Ribonucleoside-diphosphate reductase (RRM1), Chlorocebus sabaeus [A0A0D9QW69]

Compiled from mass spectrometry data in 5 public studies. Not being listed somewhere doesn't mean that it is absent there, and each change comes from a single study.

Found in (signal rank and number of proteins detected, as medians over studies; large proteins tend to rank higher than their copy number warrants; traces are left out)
Vero E6 cells (Chlorocebus sabaeus with Severe acute respiratory syndrome coronavirus 2) — rank 760 of 4300 (4 studies, 410 to 1100)
Vero E6 cells — rank 910 of 5100 (2 studies, 830 to 1000)
COS-7 cells — rank 1400 of 7900 (1 study)